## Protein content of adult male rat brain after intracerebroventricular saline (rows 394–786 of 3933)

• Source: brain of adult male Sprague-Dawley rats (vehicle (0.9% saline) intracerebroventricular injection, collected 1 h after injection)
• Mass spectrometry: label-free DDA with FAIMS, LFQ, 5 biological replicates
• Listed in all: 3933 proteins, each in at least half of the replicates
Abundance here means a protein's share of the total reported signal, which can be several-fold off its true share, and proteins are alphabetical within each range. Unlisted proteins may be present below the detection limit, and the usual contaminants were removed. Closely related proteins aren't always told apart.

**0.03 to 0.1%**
Alpha-1-inhibitor 3 (A1i3); Long-chain-fatty-acid--CoA ligase 6 (Acsl6); Actin related protein 1B (Actr1b); Adenosine kinase (Adk); Adenylosuccinate lyase (Adsl); Aldo-keto reductase family 1 member A1 (Akr1a1); Aldo-keto reductase family 1 member B1 (Akr1b1); CD166 antigen (Alcam); Ankyrin 2 (Ank2); AP-2 complex subunit sigma (Ap2s1); Apolipoprotein E (Apoe); Ankyrin repeat and SOCS box-containing 6 (Asb6); Protein bassoon (Bsn).
Adenylyl cyclase-associated protein 2 (Cap2); F-actin-capping protein subunit beta (Capzb); Cd200 molecule (Cd200); Coiled-coil-helix-coiled-coil-helix domain containing 3 (Chchd3); Casein kinase II subunit alpha (Csnk2a1); Aspartate--tRNA ligase, cytoplasmic (Dars1); Dynactin subunit 1 (Dctn1); Dynactin subunit 2 (Dctn2); N(G),N(G)-dimethylarginine dimethylaminohydrolase 1 (Ddah1); DnaJ homolog subfamily A member 1 (Dnaja1); Elongation factor 1-beta (Eef1b2); EF-hand domain-containing protein D2 (Efhd2); Fatty acid-binding protein, brain (Fabp7).
Peptidyl-prolyl cis-trans isomerase FKBP1A (Fkbp1a); Fus RNA binding protein (Fus); Ganglioside-induced differentiation-associated protein 1-like 1 (Gdap1l1); Lactoylglutathione lyase (Glo1); Guanine nucleotide-binding protein subunit gamma (Gng12); Glutathione S-transferase omega-1 (Gsto1); High mobility group protein B1 (Hmgb1); Heterogeneous nuclear ribonucleoprotein A0 (Hnrnpa0); Heterogeneous nuclear ribonucleoprotein H2 (Hnrnph2); Heterogeneous nuclear ribonucleoprotein K (Hnrnpk); Heat shock 70 kDa protein 12A (Hspa12a); Heat shock protein 105 kDa (Hsph1); Importin subunit beta-1 (Kpnb1).
Mitochondrial proton/calcium exchanger protein (Letm1); Prelamin-A/C (Lmna); Myelin-associated glycoprotein (Mag); Microtubule-associated protein 1B (Map1b); Microtubule-associated protein RP/EB family member 3 (Mapre3); Methionine--tRNA ligase, cytoplasmic (Mars1); Myosin-10 (Myh10); Myosin regulatory light chain 12B (Myl12b); Neural cell adhesion molecule 2 (Ncam2); Nck-associated protein 1 (Nckap1); NADH dehydrogenase [ubiquinone] iron-sulfur protein 7, mitochondrial (Ndufs7); NADH dehydrogenase [ubiquinone] flavoprotein 1, mitochondrial (Ndufv1); NADH dehydrogenase [ubiquinone] flavoprotein 2, mitochondrial (Ndufv2).
Aminopeptidase (Npepps); Oligodendrocyte-myelin glycoprotein (Omg); Dynamin-like GTPase OPA1, mitochondrial (Opa1); Opioid-binding protein/cell adhesion molecule (Opcml); Serine/threonine-protein kinase PAK 1 (Pak1); Protocadherin 1 (Pcdh1); PDZ and LIM domain protein 5 (Pdlim5); 6-phosphogluconate dehydrogenase, decarboxylating (Pgd); Prohibitin 1 (Phb1); Prohibitin-2 (Phb2); Plectin (Plec); Peptidyl-prolyl cis-trans isomerase B (Ppib); Serine/threonine-protein phosphatase 2A catalytic subunit alpha isoform (Ppp2ca/Ppp2cb).
Peroxiredoxin-1 (Prdx1); Proteasome subunit alpha type-1 (Psma1); Proteasome subunit beta type-1 (Psmb1); Tyrosine-protein phosphatase non-receptor type 11 (Ptpn11); Transcriptional activator protein Pur-alpha (Pura); Glycogen phosphorylase, muscle form (Pygm); Dihydropteridine reductase (Qdpr); RAN binding protein 1 (Ranbp1); Rap1 GTPase-GDP dissociation stimulator 1 (Rap1gds1); Receptor expression-enhancing protein 5 (Reep5); Transforming protein RhoA (Rhoa); Rho family-interacting cell polarization regulator 2 (Ripor2/Ftl1); Large ribosomal subunit protein uL3 (Rpl3).
Small ribosomal subunit protein uS15 (Rps13); Small ribosomal subunit protein uS5 (Rps2); Small ribosomal subunit protein uS10 (Rps20); Small ribosomal subunit protein uS3 (Rps3); Small ribosomal subunit protein eS7 (Rps7); Saccharopine dehydrogenase-like oxidoreductase (Sccpdh); Splicing factor proline/glutamine rich (Polypyrimidine tract binding protein associated) (Sfpq); S-phase kinase-associated protein 1 (Skp1); Solute carrier family 25 member 12 (Slc25a12); Band 3 anion transport protein (Slc4a1); Beta-synuclein (Sncb); Serine/arginine-rich splicing factor 2 (Srsf2); Synaptogyrin 3 (Syngr3).
Synaptotagmin-2 (Syt2); Synaptotagmin-3 (Syt3); Transaldolase (Taldo1); Cell cycle control protein 50A (Tmem30a); Tubulin polymerization-promoting protein family member 3 (Tppp3); Tumor protein p63-regulated gene 1-like protein (Tprg1l); Triple functional domain protein (Trio); Ubiquitin-conjugating enzyme E2 variant 2 (Ube2v2); Cytochrome b-c1 complex subunit 1, mitochondrial (Uqcrc1); Transitional endoplasmic reticulum ATPase (Vcp); Non-selective voltage-gated ion channel VDAC3 (Vdac3); Visinin-like protein 1 (Vsnl1).

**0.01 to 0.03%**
A0A8I5ZZX6; A0A8I6GLD7; Alpha-1-macroglobulin (A1m); AP2-associated protein kinase 1 (Aak1); Alanine--tRNA ligase, cytoplasmic (Aars1); Cytosolic acyl coenzyme A thioester hydrolase (Acot7); Acyl-CoA thioesterase 9 (Acot9); Low molecular weight phosphotyrosine protein phosphatase (Acp1); Acid phosphatase 6, lysophosphatidic (Acp6); Alpha-actinin-1 (Actn1); Alpha-actinin-4 (Actn4); Alpha-centractin (Actr1a); Actin-related protein 2 (Actr2); Alpha-adducin (Add1); Activator of 90 kDa heat shock protein ATPase homolog 1 (Ahsa1); Adenylate kinase isoenzyme 5 (Ak5); Akap2; Aldehyde dehydrogenase X, mitochondrial (Aldh1b1); Cytosolic 10-formyltetrahydrofolate dehydrogenase (Aldh1l1); 4-trimethylaminobutyraldehyde dehydrogenase (Aldh9a1).
Alpha-1,3/1,6-mannosyltransferase ALG2 (Alg2); Ankyrin 3 (Ank3); Annexin A3 (Anxa3); Annexin A6 (Anxa6); AP-1 complex subunit mu-1 (Ap1m1); Apoptosis inhibitor 5 (Api5); Apolipoprotein D (Apod); MICOS complex subunit (Apoo); Adaptor protein, phosphotyrosine interacting with PH domain and leucine zipper 1 (Appl1); PRA1 family protein 3 (Arl6ip5); Actin-related protein 2/3 complex subunit 3 (Arpc3); Actin-related protein 2/3 complex subunit 4 (Arpc4); Actin-related protein 2/3 complex subunit 5-like protein (Arpc5l); Aspartoacylase (Aspa); Isoaspartyl peptidase/L-asparaginase (Asrgl1); Atlastin-1 (Atl1); Plasma membrane calcium-transporting ATPase 1 (Atp2b1); ATPase inhibitor, mitochondrial (Atp5if1); ATP synthase F(0) complex subunit g, mitochondrial (Atp5mg); ATP synthase F(0) complex subunit k, mitochondrial (Atp5mk).
ATP synthase peripheral stalk subunit F6, mitochondrial (Atp5pf); V-type proton ATPase subunit D (Atp6v1d); V-type proton ATPase subunit G (Atp6v1g2); Phospholipid-transporting ATPase (Atp8a1); BAR/IMD domain-containing adapter protein 2 (Baiap2); BTB domain containing 17 (Btbd17); Complement C1q subcomponent subunit B (C1qb); Carbonic anhydrase-related protein (Ca8); Cell adhesion molecule 1 (Cadm1); Calcium dependent secretion activator (Cadps); Calcium/calmodulin-dependent protein kinase type 1 (Camk1); Calcium/calmodulin-dependent protein kinase type II subunit delta (Camk2d); calcium/calmodulin-dependent protein kinase (Camk2g); Calpain-2 catalytic subunit (Capn2); Cysteine--tRNA ligase, cytoplasmic (Cars1); T-complex protein 1 subunit gamma (Cct3); T-complex protein 1 subunit epsilon (Cct5); T-complex protein 1 subunit eta (Cct7); Cell division control protein 42 homolog (Cdc42); CLIP-associating protein 2 (Clasp2).
Chloride intracellular channel protein 4 (Clic4); Clusterin (Clu); Cytosolic non-specific dipeptidase (Cndp2); CB1 cannabinoid receptor-interacting protein 1 (Cnrip1); Contactin-associated protein 1 (Cntnap1); Coatomer subunit alpha (Copa); Coronin (Coro1c); Coactosin-like protein (Cotl1); Cytochrome c oxidase subunit 6A1, mitochondrial (Cox6a1); Carboxypeptidase E (Cpe); Cpm; Copine-6 (Cpne6); Cysteine-rich protein 2 (Crip2); C-terminal-binding protein 1 (Ctbp1); Catenin beta-1 (Ctnnb1); Cytochrome b5 (Cyb5a); CYFIP related Rac1 interactor B (Cyrib); CXXC motif containing zinc binding protein (Czib); Drebrin (Dbn1); Spliceosome RNA helicase Ddx39b (Ddx39b).
Probable ATP-dependent RNA helicase DDX5 (Ddx5); Probable ATP-dependent RNA helicase DDX6 (Ddx6); Disks large homolog 2 (Dlg2); Disks large homolog 4 (Dlg4); Dmx-like 2 (Dmxl2); Destrin (Dstn); Elongation factor 1-gamma (Eef1g); EH domain-containing protein 1 (Ehd1); Eukaryotic translation initiation factor 4E (Eif4e); ELAV-like protein 1 (Elavl1); ELAV-like protein 4 (Elavl4/Elavl2); Endonuclease domain containing 1 (Endod1); Protein 4.1 (Epb41); Erythrocyte membrane protein band 4.1-like 2 (Epb41l2); Epsin-1 (Epn1); Bifunctional glutamate/proline--tRNA ligase (Eprs1); Epidermal growth factor receptor substrate 15-like 1 (Eps15l1); Ermin (Ermn); Persulfide dioxygenase ETHE1, mitochondrial (Ethe1); Ezrin (Ezr).
Fatty acid-binding protein, heart (Fabp3); Fibrinogen alpha chain (Fga); Fibrinogen beta chain (Fgb); protein-ribulosamine 3-kinase (Fn3krp); Ferritin heavy chain (Fth1); Gamma-aminobutyric acid receptor subunit beta-2 (Gabrb2); Glucosidase II alpha subunit (Ganab); Vitamin D-binding protein (Gc); Glutathione hydrolase 7 (Ggt7); Gap junction protein (Gjc3); Guanine nucleotide-binding protein G(i) subunit alpha-1 (Gnai1); Guanine nucleotide-binding protein G(I)/G(S)/G(O) subunit gamma-7 (Gng7); Glycerol-3-phosphate dehydrogenase, mitochondrial (Gpd2); Gephyrin (Gphn); Glutamate receptor ionotropic, delta-2 (Grid2); Glycogen synthase kinase-3 alpha (Gsk3a); Gelsolin (Gsn); Glutathione reductase (Gsr); Glutathione S-transferase alpha-3 (Gsta3/Gsta5); Glutathione S-transferase Mu 5 (Gstm5).
Histone H1.5 (H1-5); Histone H2A.Z (H2az1); Trifunctional enzyme subunit alpha, mitochondrial (Hadha); Trifunctional enzyme subunit beta, mitochondrial (Hadhb); Histone H2B type 1 (Hist1h2bk); Heterogeneous nuclear ribonucleoprotein U-like 2 (Hnrnpul2); Heterochromatin protein 1-binding protein 3 (Hp1bp3); Neuron-specific calcium-binding protein hippocalcin (Hpca); Hippocalcin-like protein 4 (Hpcal4); Heat shock factor-binding protein 1 (Hsbp1); 3-hydroxyacyl-CoA dehydrogenase type-2 (Hsd17b10); Heat shock 70 kDa protein 4L (Hspa4l); Isocitrate dehydrogenase [NADP], mitochondrial (Idh2); Immunoglobulin superfamily member 8 (Igsf8); Inositol monophosphatase 1 (Impa1); Protein IMPACT (Impact); Inosine triphosphate pyrophosphatase (Itpa); Voltage-gated potassium channel subunit beta-2 (Kcnab2); Kinesin heavy chain isoform 5C (Kif5c); Glutathione S-transferase LANCL1 (Lancl1).
Cytosol aminopeptidase (Lap3); LIM and SH3 domain protein 1 (Lasp1); Protein lin-7 homolog A (Lin7a); Acyl carrier protein (LOC683884); Cytochrome b-c1 complex subunit 7 (LOC685596); Lon protease homolog, mitochondrial (Lonp1); Lymphocyte antigen 6H (Ly6h); Acyl-protein thioesterase 2 (Lypla2); Amine oxidase [flavin-containing] A (Maoa); Amine oxidase [flavin-containing] B (Maob); Microtubule-associated protein 1 light chain 3 alpha (Map1lc3a); Microtubule-associated protein RP/EB family member 2 (Mapre2); MAGUK p55 subfamily member 3 (Mpp3); 3-mercaptopyruvate sulfurtransferase (Mpst); Mitochondrial carrier 2 (Mtch2); C-1-tetrahydrofolate synthase, cytoplasmic (Mthfd1); Myosin-9 (Myh9); Nicotinamide phosphoribosyltransferase (Nampt); Nucleosome assembly protein 1-like 4 (Nap1l4); Alpha-soluble NSF attachment protein (Napa).
Neurocan core protein (Ncan); NCK interacting protein with SH3 domain (Nckipsd); Nucleolin (Ncl); Neuronal calcium sensor 1 (Ncs1); NADH dehydrogenase [ubiquinone] 1 alpha subcomplex subunit 11 (Ndufa11); NADH dehydrogenase [ubiquinone] 1 alpha subcomplex subunit 12 (Ndufa12); NADH dehydrogenase [ubiquinone] 1 alpha subcomplex subunit 6 (Ndufa6); NADH dehydrogenase [ubiquinone] 1 alpha subcomplex subunit 7 (Ndufa7); NADH dehydrogenase [ubiquinone] 1 alpha subcomplex subunit 8 (Ndufa8); NADH dehydrogenase [ubiquinone] 1 alpha subcomplex subunit 9, mitochondrial (Ndufa9); NADH dehydrogenase [ubiquinone] 1 beta subcomplex subunit 10 (Ndufb10); NADH dehydrogenase [ubiquinone] iron-sulfur protein 3, mitochondrial (Ndufs3); Nipsnap homolog 1 (Nipsnap1); Glioblastoma amplified sequence (Nipsnap2); 2-oxoglutarate dehydrogenase-like, mitochondrial (Ogdhl); Obg-like ATPase 1 (Ola1); Oxysterol-binding protein (Osbp); Oxidation resistance protein 1 (Oxr1); ES1 protein homolog, mitochondrial (P56571); Protein kinase C and casein kinase substrate in neurons 2 protein (Pacsin2).
Platelet-activating factor acetylhydrolase IB subunit alpha (Pafah1b1); Platelet-activating factor acetylhydrolase IB subunit alpha2 (Pafah1b2); Pyruvate carboxylase, mitochondrial (Pc); Poly(rC) binding protein 1 (Pcbp1); Poly(rC) binding protein 2 (Pcbp2); Protein piccolo (Pclo); Protein-L-isoaspartate(D-aspartate) O-methyltransferase (Pcmt1); Purkinje cell protein 2 (Pcp2); ProSAAS (Pcsk1n); Programmed cell death 6-interacting protein (Pdcd6ip); Chronophin (Pdxp); Prefoldin subunit 4 (Pfdn4); Membrane-associated progesterone receptor component 1 (Pgrmc1); PHD finger protein 24 (Phf24); Phosphatidylinositol 5-phosphate 4-kinase type-2 gamma (Pip4k2c); inorganic diphosphatase (Ppa1); Peptidyl-prolyl cis-trans isomerase D (Ppid); Serine/threonine-protein phosphatase PP1-alpha catalytic subunit (Ppp1ca); Neurabin-2 (Ppp1r9b); Peroxiredoxin-4 (Prdx4).
cAMP-dependent protein kinase catalytic subunit beta (Prkacb); cAMP-dependent protein kinase type II-beta regulatory subunit (Prkar2b); Protein kinase C (Prkcb); Protein kinase C gamma type (Prkcg); Major prion protein (Prnp); Peroxiredoxin-like 2A (Prxl2a); Prosaposin (Psap); Phosphoserine aminotransferase (Psat1); Proteasome subunit alpha type-4 (Psma4); Proteasome subunit beta type-2 (Psmb2); Proteasome subunit beta type-4 (Psmb4); 26S proteasome regulatory subunit 6A (Psmc3); 26S proteasome non-ATPase regulatory subunit 5 (Psmd5); Prothymosin alpha (Ptma); small monomeric GTPase (Rab10); Ras-related protein Rab-14 (Rab14); Ras-related protein Rab-5A (Rab5a); Ras-related protein Rab-7a (Rab7a); Small ribosomal subunit protein RACK1 (Rack1); RAN GTPase activating protein 1 (Rangap1).
Ras-related protein Rap-1A (Rap1a); Myosin regulatory light chain RLC-A (Rlc-a); Rabphilin-3A (Rph3a); Large ribosomal subunit protein uL11 (Rpl12); Large ribosomal subunit protein eL14 (Rpl14); Large ribosomal subunit protein eL15 (Rpl15); Large ribosomal subunit protein uL22 (Rpl17); Large ribosomal subunit protein eL19 (Rpl19); Large ribosomal subunit protein eL21 (Rpl21); Large ribosomal subunit protein uL24 (Rpl26); Large ribosomal subunit protein eL38 (Rpl38); Large ribosomal subunit protein eL6 (Rpl6); Large ribosomal subunit protein eL8 (Rpl7a); Large ribosomal subunit protein uL10 (Rplp0); Dolichyl-diphosphooligosaccharide--protein glycosyltransferase subunit 1 (Rpn1); Small ribosomal subunit protein uS8 (Rps15a); Small ribosomal subunit protein uS12 (Rps23); Small ribosomal subunit protein uS2 (Rpsa); Ribosome-binding protein 1 (Rrbp1); RNA-splicing ligase RtcB homolog (Rtcb).
Reticulon-3 (Rtn3); Protein RUFY3 (Rufy3); Sorting and assembly machinery component 50 homolog (Samm50); Sodium channel protein type 2 subunit alpha (Scn2a); Sodium channel regulatory subunit beta-2 (Scn2b); Succinate dehydrogenase [ubiquinone] iron-sulfur subunit, mitochondrial (Sdhb); Septin-2 (Septin2); Neuronal-specific septin-3 (Septin3); Septin (Septin6); SERPINE1 mRNA-binding protein 1 (Serbp1); Alpha-1-antiproteinase (Serpina1); Sideroflexin-1 (Sfxn1); Serine/threonine-protein kinase SIK3 (Sik3); Tyrosine-protein phosphatase non-receptor type substrate 1 (Sirpa); NAD-dependent protein deacylase sirtuin-5, mitochondrial (Sirt5); Electrogenic aspartate/glutamate antiporter SLC25A13, mitochondrial (Slc25a13); Vesicular inhibitory amino acid transporter (Slc32a1); Amino acid transporter heavy chain SLC3A2 (Slc3a2); Sodium- and chloride-dependent GABA transporter 1 (Slc6a1); Sodium- and chloride-dependent glycine transporter 1 (Slc6a9).
Sorting nexin 25 (Snx25); Superoxide dismutase [Mn], mitochondrial (Sod2); Sorbitol dehydrogenase (Sord); SPARC (Sparc); Spectrin beta chain (Sptb); SRC kinase signaling inhibitor 1 (Srcin1); Stress-induced-phosphoprotein 1 (Stip1); Syntaxin-12 (Stx12); Syntaxin-1A (Stx1a); Synaptophysin (Syp); Tubulin-folding cofactor B (Tbcb); T-complex protein 1 subunit alpha (Tcp1); Very-long-chain enoyl-CoA reductase (Tecr); Tropomodulin-2 (Tmod2); Target of myb1 like 2 membrane trafficking protein (Tom1l2); Transformer-2 protein homolog beta (Tra2b); Tripartite motif-containing protein 2 (Trim2); Transthyretin (Ttr); Thioredoxin, mitochondrial (Txn2); Ubiquitin-like modifier-activating enzyme 1 (Uba1).
E2 ubiquitin-conjugating enzyme (Ube2l3); UTP--glucose-1-phosphate uridylyltransferase (Ugp2); Ubiquitin carboxyl-terminal hydrolase (Usp5); Vesicle-associated membrane protein 1 (Vamp1); Vesicle-associated membrane protein-associated protein A (Vapa); Vinculin (Vcl); Vacuolar protein sorting-associated protein 4A (Vps4a); Tryptophan--tRNA ligase, cytoplasmic (Wars1); WW domain-binding protein 2 (Wbp2); Zinc finger ZZ-type and EF-hand domain containing 1 (Zzef1).